**MTIF3, Mitochondrial translational initiation factor 3 in Chlorocebus sabaeus**

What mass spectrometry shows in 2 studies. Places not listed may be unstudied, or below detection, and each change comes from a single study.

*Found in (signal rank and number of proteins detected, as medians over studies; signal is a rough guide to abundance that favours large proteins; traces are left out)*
Vero E6 cells — rank 3100 of 6100 (1 study)
Vero E6 cells (Chlorocebus sabaeus with Severe acute respiratory syndrome coronavirus 2) — rank 3200 of 6100 (1 study)
COS-7 cells — rank 5300 of 7900 (1 study)